## Whole-blood metabolites in maple syrup urine disease versus healthy controls (positive-ion LC-MS)

In maple syrup urine disease, a deficient branched-chain alpha-ketoacid dehydrogenase blocks the breakdown of leucine, isoleucine and valine. Whole blood from patients on a diet restricted in branched-chain amino acids was compared with blood from healthy controls, using reversed-phase LC-MS in positive ion mode.

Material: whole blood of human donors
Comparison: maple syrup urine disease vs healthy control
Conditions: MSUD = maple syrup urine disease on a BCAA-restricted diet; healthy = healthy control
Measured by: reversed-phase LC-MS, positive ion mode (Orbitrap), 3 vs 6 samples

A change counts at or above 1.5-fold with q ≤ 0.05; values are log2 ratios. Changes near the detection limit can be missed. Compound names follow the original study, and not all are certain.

Of 124 compounds tested, none was higher and 1 lower in “MSUD” than in “healthy”.

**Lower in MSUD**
CAR 4:0 | -2.1, 3/3 agree

The C4 acylcarnitine signal lower in patients includes isobutyrylcarnitine. Isobutyrylcarnitine forms from valine downstream of the blocked dehydrogenase step, so a shortfall fits the enzyme defect. The free branched-chain amino acids do not stand out, which may reflect dietary control in these patients.